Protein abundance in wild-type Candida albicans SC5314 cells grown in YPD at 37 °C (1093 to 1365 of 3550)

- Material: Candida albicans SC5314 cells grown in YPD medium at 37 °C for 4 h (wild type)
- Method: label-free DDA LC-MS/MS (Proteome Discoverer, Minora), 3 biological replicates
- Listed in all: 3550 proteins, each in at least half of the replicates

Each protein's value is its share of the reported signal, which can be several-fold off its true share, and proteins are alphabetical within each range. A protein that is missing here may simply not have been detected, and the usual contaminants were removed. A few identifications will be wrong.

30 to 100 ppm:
- Acetyl-coenzyme A synthetase (ACS1) [Q59XW4]
- Aldedh domain-containing protein (ALD4) [Q5AI07]
- E1 ubiquitin-activating protein (AOS1) [A0A1D8PSA4]
- AP complex subunit beta (APL2) [A0A1D8PJI6]
- D-arabinose 1-dehydrogenase (NAD(P)(+)) (ARA1) [A0A1D8PI24]
- Arp2/3 complex 34 kDa subunit (ARC35) [Q5AA47]
- Kinase (ARG82) [Q59YE9]
- Arp9p (ARP9) [Q5A9X7]
- Probable metalloprotease ARX1 (ARX1) [Q5AI37]
- Uncharacterized protein (ATP11) [A0A1D8PQT7]
- Copper metallochaperone (ATX1) [A0A1D8PTB8]
- Axl2p (AXL2) [A0A1D8PM01]
- Acylglycerone-phosphate reductase (AYR1) [A0A1D8PJ12]
- Ayr2p (AYR2) [A0A1D8PQ42]
- Protein BZZ1 (BZZ1) [A0A1D8PJ75]
- Uncharacterized protein (CAALFM_C105790WA) [A0A1D8PDP5]
- DUF1748 family protein (CAALFM_C107060CA) [A0A1D8PDZ3]
- Glycine zipper 2TM domain-containing protein (CAALFM_C210650WA) [A0A1D8PIS1]
- ATP synthase subunit e, mitochondrial (CAALFM_C400330CA) [A0A1D8PL02]
- MICOS complex subunit MIC10 (CAALFM_C404970CA) [A0A1D8PM81]
- Acyl-protein thioesterase 1 (CAALFM_C502400WA) [Q5AGD1]
- Cytochrome c oxidase subunit (CAALFM_C604250WA) [A0A1D8PQD5]
- Cytochrome c oxidase assembly factor 3 (CAALFM_C701610WA) [A0A1D8PQV7]
- Putative ATP-binding cassette family ATPase (CAF16) [Q59QD0]
- RNA polymerase-associated protein LEO1 (CaJ7_0011) [A0A1D8PQH1]
- Ribulose-phosphate 3-epimerase (CaJ7_0022) [A0A1D8PQI4]
- Histidinol-phosphatase (CaJ7_0418) [Q59R21]
- SnoRNA-binding rRNA-processing protein (CaJ7_0424) [A0A1D8PRE0]
- WD_REPEATS_REGION domain-containing protein (CaO19.10062) [Q5A9D8]
- Elongator subunit (CaO19.11243) [Q59M28]
- Uncharacterized protein (CaO19.11504) [Q5AK00]
- Oxidoreductase (CaO19.11770) [Q5AG85]
- DUF1014-domain-containing protein (CaO19.11979) [A0A1D8PH93]
- Protein arginine methyltransferase NDUFAF7 (CaO19.12283) [Q5APE5]
- Bifunctional 4-hydroxy-4-methyl-2-oxoglutarate aldolase/oxaloacetate decarboxylase (CaO19.12359) [Q5AP69]
- Uncharacterized protein (CaO19.12483) [Q5AKW1]
- PDCD2_C domain-containing protein (CaO19.12635) [Q5A5B2]
- Uncharacterized protein (CaO19.12711) [Q5A3M4]
- Metallophos domain-containing protein (CaO19.12802) [Q5A5Q7]
- Protein MGR2 (CaO19.13483) [Q5ABA8]
- 2-isopropylmalate synthase (CaO19.13505) [Q5AB86]
- Non-specific serine/threonine protein kinase (CaO19.13726) [Q5A396]
- C2H2-type domain-containing protein (CaO19.13765) [Q5A356]
- Eukaryotic translation initiation factor 3 subunit H (CaO19.14040) [Q5ADU3]
- Glyoxylate reductase (CaO19.1796) [Q59P08]
- Tricalbin (CaO19.1840) [A0A1D8PEY6]
- Sedoheptulose-bisphosphatase (CaO19.1889) [A0A1D8PHW0]
- JmjC domain-containing protein (CaO19.1961) [A0A1D8PN39]
- Chromatin structure-remodeling complex protein RSC58 (CaO19.2070) [A0A1D8PG45]
- tRNA threonylcarbamoyladenosine dehydratase (CaO19.2115) [A0A1D8PG18]
- Putative phosphoric monoester hydrolase (CaO19.2269) [A0A1D8PHU6]
- Mitochondrial peculiar membrane protein 1 (CaO19.2414) [A0A1D8PSE0]
- Putative phosphotransferase (CaO19.2737) [Q5AF71]
- NADH-ubiquinone oxidoreductase (CaO19.2821) [Q5A222]
- Thioredoxin domain-containing protein (CaO19.2863) [A0A1D8PSD5]
- Glyoxylate reductase (CaO19.2989) [A0A1D8PCW3]
- Secondary thiamine-phosphate synthase enzyme (CaO19.3016) [A0A1D8PD02]
- DUF3835 domain-containing protein (CaO19.3170) [A0A1D8PNA9]
- Bifunctional DRAP deaminase/tRNA pseudouridine synthase (CaO19.3177) [A0A1D8PND6]
- Mitochondrial outer membrane protein OM14 C-terminal domain-containing protein (CaO19.3335) [Q5A8Z9]
- Proteasome regulatory particle lid subunit (CaO19.4034) [A0A1D8PP77]
- ER membrane protein complex subunit 1 (CaO19.4131) [A0A1D8PN56]
- Golgi to ER traffic protein 4 (CaO19.4228) [A0A1D8PND7]
- Uncharacterized protein (CaO19.5238) [Q5A3N2]
- Glutamate decarboxylase (CaO19.5393) [Q5A7S3]
- RRM domain-containing protein (CaO19.5541) [A0A1D8PPY6]
- Uncharacterized protein (CaO19.5648) [A0A1D8PKZ4]
- Transmembrane protein (CaO19.5686) [A0A1D8PMU2]
- Nucleolar GTP-binding protein 2 (CaO19.5732) [A0A1D8PQ82]
- Protein-arginine N-methyltransferase (CaO19.5783) [A0A1D8PGT0]
- 5-oxoprolinase (CaO19.5804) [A0A1D8PGR6]
- NMT1 domain-containing protein (CaO19.590) [Q59X88]
- DNA-directed RNA polymerase (CaO19.6041) [A0A1D8PCA4]
- Aldehyde dehydrogenase (CaO19.6066) [A0A1D8PC76]
- Mitochondrial pyruvate carrier (CaO19.6435) [Q5A328]
- GPN-loop GTPase (CaO19.6463) [A0A1D8PR52]
- TMF_TATA_bd domain-containing protein (CaO19.6712) [Q5ADY0]
- Uncharacterized protein (CaO19.6853) [A0A1D8PDC7]
- Cytochrome b5 heme-binding domain-containing protein (CaO19.6867) [A0A1D8PHE5]
- Ribosome biogenesis protein NOP53 (CaO19.6886) [A0A1D8PHI7]
- F-box domain-containing protein (CaO19.7149) [A0A1D8PRJ8]
- NADH-cytochrome b5 reductase (CaO19.7307) [A0A1D8PTX6]
- Aminotran_1_2 domain-containing protein (CaO19.7522) [A0A1D8PRL8]
- RNA cytidine acetyltransferase (CaO19.8143) [Q5A6P2]
- Uncharacterized protein (CaO19.8577) [Q5A4Y4]
- DUF866-domain-containing protein (CaO19.8972) [Q59YD2]
- F-actin-capping protein subunit alpha (CAP01) [Q5A893]
- CCR4-NOT core subunit (CDC39) [A0A1D8PQD2]
- DNA helicase (CDC46) [Q59P49]
- Cex1p (CEX1) [A0A1D8PS67]
- L-serine/L-threonine ammonia-lyase (CHA1) [A0A1D8PKG0]
- Cic1p (CIC1) [A0A1D8PPJ1]
- Casein kinase 2 catalytic subunit (CKA2) [Q59ZI9]
- Cyclin-dependent kinases regulatory subunit (CKS1) [Q59LQ4]
- Copper metallochaperone (COX17) [A0A1D8PGA3]
- Cytochrome c oxidase subunit VI (COX6) [A0A1D8PH08]
- Carboxypeptidase (CPY2) [A0A1D8PDM9]
- Carnitine:acyl carnitine antiporter (CRC1) [Q5A967]
- Crd2p (CRD2) [A0A1D8PL78]
- Chromatin-binding protein (CTF4) [A0A1D8PDU2]
- Mitochondrial thiamine pyrophosphate carrier 1 (CTP1) [A0A1D8PJV4]
- V-type proton ATPase proteolipid subunit (CUP5) [A0A1D8PK00]
- Pre-mRNA-splicing factor CWC22 (CWC22) [Q59XY0]
- L-lactate dehydrogenase (cytochrome) (CYB2) [Q5AKX8]
- Dap2p (DAP2) [A0A1D8PNK0]
- ATP-dependent RNA helicase DBP10 (DBP10) [Q5ANB2]
- Deoxycytidine monophosphate deaminase (DCD1) [A0A1D8PFW6]
- Dck1p (DCK1) [A0A1D8PH11]
- Phospholipid-transporting ATPase (DNF2) [A0A1D8PMY6]
- Doa1p (DOA1) [A0A1D8PEM3]
- Dos2p (DOS2) [Q5AKU7]
- ATP-dependent RNA helicase DRS1 (DRS1) [Q5ACK7]
- Uncharacterized protein (DST1) [Q59T94]
- Putative metallocarboxypeptidase (ECM14) [A0A1D8PJK3]
- Emp24p (EMP24) [Q59V63]
- Emp46p (EMP46) [A0A1D8PTF1]
- P-type Na(+) transporter (ENA21) [Q5A5B0]
- C-8 sterol isomerase ERG2 (ERG2) [A0A1D8PCB9]
- Erg251p (ERG251) [A0A1D8PLB5]
- Squalene synthase ERG9 (ERG9) [A0A1D8PI71]
- DNL-type domain-containing protein (FMP28) [A0A1D8PQU2]
- Thiosulfate sulfurtransferase (FMP31) [A0A1D8PTD8]
- Ubiquinone biosynthesis protein (FMP53) [A0A1D8PU08]
- High-affinity iron permease (FTR1) [A0A1D8PFV0]
- Uncharacterized protein (GAG4) [A0A1D8PR55]
- Bifunctional UDP-glucose 4-epimerase/aldose 1-epimerase (GAL10) [A0A1D8PCN0]
- Galactose-1-phosphate uridylyltransferase (GAL7) [A0A1D8PCM2]
- S-adenosylmethionine permease GAP4 (GAP4) [Q59WB3]
- H/ACA ribonucleoprotein complex subunit (GAR1) [A0A1D8PF56]
- Translation initiation factor eIF2B subunit epsilon (GCD6) [P87163]
- Translation initiation factor eIF2B subunit beta (GCD7) [A0A1D8PH13]
- Guanosine-diphosphatase (GDA1) [Q8TGH6]
- GGC1 [A0A1D8PPR4]
- Prefoldin subunit 4 (GIM3) [Q5A435]
- RNA export factor (GLE2) [A0A1D8PQE5]
- ADP-ribosylation factor GTPase-activating protein (GLO3) [Q5A7M1]
- Glucosamine 6-phosphate N-acetyltransferase (GNA1) [Q5AHF9]
- EKC/KEOPS complex subunit GON7 (GON7) [Q59W04]
- Glycerol-3-phosphate dehydrogenase (GPD1) [Q59XU9]
- Ferrochelatase (HEM15) [Q59U72]
- Delta-aminolevulinic acid dehydratase (HEM2) [A0A1D8PGU4]
- Porphobilinogen deaminase (HEM3) [O94048]
- Hgt7p (HGT7) [A0A1D8PG81]
- Adenosine 5'-monophosphoramidase HNT1 (HNT1) [Q59WG0]
- Alpha-1,6-mannosyltransferase (HOC1) [A0A1D8PPM7]
- IMH1 [A0A1D8PSD4]
- PWWP domain-containing protein (IOC4) [A0A1D8PQR7]
- Uncharacterized protein (KAP104) [A0A1D8PHD1]
- KEL2 [Q5AB80]
- Pheromone-processing carboxypeptidase KEX1 (KEX1) [Q5AFP8]
- Kis1p (KIS1) [Q59X47]
- Exportin-T (LOS1) [Q5A0E2]
- U4/U6-U5 snRNP complex subunit (LSM6) [A0A1D8PRP0]
- Ltv1p (LTV1) [A0A1D8PUB0]
- Acetyltransferase (MAA1) [A0A1D8PKI3]
- DNA replication licensing factor MCM2 (MCM2) [Q5A034]
- Large ribosomal subunit protein mL67 (MHR1) [Q5A2A2]
- Mitochondrial intermembrane space import and assembly protein 40 (MIA40) [O94030]
- XPGI domain-containing protein (MKT1) [A0A1D8PLT5]
- Multiple drug resistance-associated protein-like transporter 1 (MLT1) [Q5A762]
- alpha-1,2-Mannosidase (MNS1) [A0A1D8PD38]
- Cell surface mannoprotein MP65 (MP65) [Q59XX2]
- Mitochondrial 54S ribosomal protein YmL10/YmL18 (MRPL10) [Q59ZI7]
- Mitochondrial 54S ribosomal protein YmL11 (MRPL11) [Q5A693]
- Mitochondrial 54S ribosomal protein YmL35 (MRPL35) [Q5AHD3]
- Mitochondrial 54S ribosomal protein YmL49 (MRPL49) [A0A1D8PRA1]
- Mitochondrial 54S ribosomal protein YmL16 (MRPL6) [A0A1D8PRP9]
- Mitochondrial 54S ribosomal protein YmL7/YmL5 (MRPL7) [A0A1D8PHY2]
- Mitochondrial 37S ribosomal protein YmS18 (MRPS18) [A0A1D8PPR6]
- Mitochondrial 37S ribosomal protein MRPS5 (MRPS5) [A0A1D8PEV9]
- Msb2p (MSB2) [A0A1D8PGF8]
- Aspartate--tRNA ligase (MSD1) [A0A1D8PD81]
- Mitochondrial zinc maintenance protein 1, mitochondrial (MZM1) [Q5A7N3]
- mRNA-binding protein (NAB2) [A0A1D8PCH2]
- Mitochondrial 37S ribosomal protein NAM9 (NAM9) [Q5A6Q6]
- Nan1p (NAN1) [Q5AFB9]
- ANK_REP_REGION domain-containing protein (NAS6) [Q5ANE2]
- Non-classical export protein 102 (NCE102) [Q5ANE3]
- Cysteine desulfurase, mitochondrial (NFS1) [P87185]
- Nucleolar protein 16 (NOP16) [Q59YD8]
- mRNA-binding ribosome biosynthesis protein (NOP4) [A0A1D8PD99]
- Nrd1 complex RNA-binding subunit (NRD1) [A0A1D8PN05]
- Nuclear pore complex protein (NUP84) [A0A1D8PLW7]
- Oxysterol-binding protein related protein (OSH2) [A0A1D8PE79]
- Presequence translocated-associated motor subunit PAM17, mitochondrial (PAM17) [Q5AEM8]
- Uncharacterized protein (PAT1) [A0A1D8PM60]
- Pyridoxal 5'-phosphate synthase (PDX3) [A0A1D8PSU2]
- Prohibitin (PHB2) [Q5AND0]
- Pin3p (PIN3) [Q5ANE7]
- Dolichyl-phosphate-mannose--protein mannosyltransferase 2 (PMT2) [Q5ADM9]
- AB hydrolase-1 domain-containing protein (PNA1) [A0A1D8PHY7]
- Pre-rRNA-processing protein PNO1 (PNO1) [Q5ACM4]
- SCP2 domain-containing protein (POX181) [Q5AJ84]
- DNA primase (PRI1) [A0A1D8PP73]
- Pyrroline-5-carboxylate reductase (PRO3) [A0A1D8PKZ7]
- Ribose-phosphate diphosphokinase (PRS1) [Q5ALK3]
- Aminoacyl-tRNA hydrolase (PTH2) [Q5A9C1]
- MRX complex DNA-binding subunit (RAD50) [A0A1D8PJD1]
- Rei1p (REI1) [A0A1D8PDH5]
- Replication factor C subunit 3 (RFC3) [A0A1D8PNV1]
- GTP-binding protein RHO1 (RHO1) [O42825]
- Rho family GTPase (RHO3) [A0A1D8PH96]
- Ribosome assembly protein 1 (RIA1) [Q59WB7]
- Serine/threonine protein kinase (RIM11) [A0A1D8PH74]
- RLP7 [Q59V85]
- Protein ROT1 (ROT1) [Q5ABP8]
- DNA-directed RNA polymerase I subunit (RPA43) [A0A1D8PS34]
- DNA-directed RNA polymerase II core subunit (RPB3) [Q5A462]
- DNA-directed RNA polymerases I, II, and III subunit RPABC3 (RPB8) [Q59MZ8]
- Large ribosomal subunit protein eL42 (RPL44) [A0A1D8PEV4]
- 26S proteasome regulatory subunit RPN11 (RPN11) [A0A1D8PFZ8]
- Proteasome regulatory particle lid subunit (RPN13) [A0A1D8PDB0]
- DNA-directed RNA polymerase core subunit (RPO26) [Q59QT0]
- Ribosome-recycling factor, mitochondrial (RRF1) [Q5A6S7]
- Rrp9p (RRP9) [Q5A213]
- Uncharacterized protein (RSC4) [A0A1D8PG88]
- Regulator of cytoskeleton and endocytosis RVS161 (RVS161) [Q5AFE4]
- Type 1 protein phosphatase-activating protein (SDS22) [Q5AHH6]
- Protein SEY1 (SEY1) [Q9C0L9]
- RRM domain-containing protein (SGN12) [A0A1D8PQJ1]
- Uncharacterized protein (SIF2) [A0A1D8PPJ2]
- Phosphopantothenoylcysteine decarboxylase complex subunit (SIS2) [Q5A868]
- SKI complex subunit WD repeat protein (SKI8) [Q5A8I4]
- SKT5 [A0A1D8PK97]
- Uncharacterized protein (SLK19) [A0A1D8PLR3]
- SUMO family protein (SMT3) [Q59W54]
- U6 snRNA-associated Sm-like protein LSm3 (SMX4) [A0A1D8PTG5]
- Spa2p (SPA2) [A0A1D8PFH4]
- Putative Rab GTPase-binding protein (SRO77) [Q59RK1]
- Signal recognition particle receptor subunit beta (SRP102) [Q59N43]
- Signal recognition particle subunit SRP68 (SRP68) [Q5ADN7]
- Signal recognition particle subunit SRP72 (SRP72) [A0A1D8PPX2]
- Virulence protein SSD1 (SSD1) [Q5AK62]
- CAAX prenyl protease (STE24) [A0A1D8PL01]
- Dolichyl-diphosphooligosaccharide--protein glycotransferase (STT3) [Q5ALU8]
- Transcription factor TFIIB (SUA71) [Q5AHZ3]
- TPR_REGION domain-containing protein (TCI1) [A0A1D8PFN5]
- Serine/threonine-protein kinase TEL1 (TEL1) [Q5ABX0]
- Eukaryotic translation initiation factor 4C (TIF11) [Q5A5P8]
- Eukaryotic translation initiation factor 3 subunit G (TIF35) [Q59ZV5]
- Mitochondrial import inner membrane translocase subunit TIM10 (TIM10) [A0A1D8PLH1]
- Mitochondrial import inner membrane translocase subunit (TIM12) [Q5AMM6]
- Mitochondrial import inner membrane translocase subunit TIM21 (TIM21) [Q59VW7]
- Cullin-associated NEDD8-dissociated protein 1 (TIP120) [Q5ADW3]
- HECT-type E3 ubiquitin transferase (TOM1) [A0A1D8PGT3]
- Anthranilate synthase component 2 (TRP3) [A0A1D8PFC8]
- Anthranilate phosphoribosyltransferase (TRP4) [A0A1D8PMR2]
- Tsr1p (TSR1) [Q5A346]
- Thioredoxin-like protein 1 (TXL1) [Q5A915]
- Ubiquitin-activating enzyme E1-like (UBA2) [A0A1D8PE77]
- E2 SUMO-conjugating protein (UBC9) [Q5A339]
- Ubiquitinyl hydrolase 1 (UBP12) [A0A1D8PDT6]
- Ubiquitinyl hydrolase 1 (UBP15) [A0A1D8PIM4]
- Ubiquitin carboxyl-terminal hydrolase (UBP6) [A0A1D8PC77]
- Succinate-semialdehyde dehydrogenase (UGA22) [Q59T88]
- Ume1p (UME1) [A0A1D8PRH3]
- Protein URE2 (URE2) [Q96WL3]
- U3 small nucleolar RNA-associated protein 10 (UTP10) [Q59ZX6]
- Utp18p (UTP18) [A0A1D8PRJ5]
- rRNA-processing protein (UTP21) [A0A1D8PGP2]
- SnoRNA-binding rRNA-processing protein (UTP6) [A0A1D8PF14]
- Vacuolar protein 8 (VAC8) [Q59MN0]
- Vid27p (VID27) [A0A1D8PP94]
- V-type proton ATPase subunit C (VMA5) [Q5A2U9]
- V-type proton ATPase subunit (VMA6) [A0A1D8PKX3]
- V-type proton ATPase subunit D (VMA8) [P87220]
- Guanine nucleotide exchange factor (VPS9) [A0A1D8PPY0]
- ATP-binding cassette glutathione S-conjugate transporter (YCF1) [A0A1D8PR42]
- Nitric oxide dioxygenase (YHB2) [Q59MV6]
- Serine/threonine protein kinase (YPK2) [Q59QB9]
- RanBD1 domain-containing protein (YRB2) [A0A1D8PHF9]
- M-AAA protease subunit (YTA12) [Q5AD10]
- Ribosome biogenesis protein YTM1 (YTM1) [Q5APF0]